**DKK3 Dickkopf-related protein 3, Gallus gallus**

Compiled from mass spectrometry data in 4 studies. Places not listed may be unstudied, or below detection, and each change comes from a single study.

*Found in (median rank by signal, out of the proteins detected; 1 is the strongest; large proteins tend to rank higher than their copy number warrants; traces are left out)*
* eggshell	no. 39 of 95 (1 study)
* blood plasma	no. 170 of 660 (1 study)
* midbrain	no. 2600 of 5800 (1 study)

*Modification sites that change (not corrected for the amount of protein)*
* S327 phosphorylation (F1NRD7): 4 h incubation at 37.8 °C vs diapause, in chicken embryos (blastoderm): 1.6-fold lower (n=3)